**Mus musculus Gldn – Gliomedin**

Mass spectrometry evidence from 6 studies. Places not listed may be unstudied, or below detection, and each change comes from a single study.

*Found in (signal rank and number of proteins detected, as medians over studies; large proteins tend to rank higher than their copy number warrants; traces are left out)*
* sciatic nerve | #3700 of 6700 (4 studies, 3000 to 4100)
* brown adipose tissue | #5200 of 7900 (1 study)

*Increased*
* 4 weeks vs 1 week of age, in brain of C57BL/6J mice: 4.4-fold (n=9)
* 4 weeks vs 1 week of age, in kidney of C57BL/6J mice: 2.2-fold (n=10)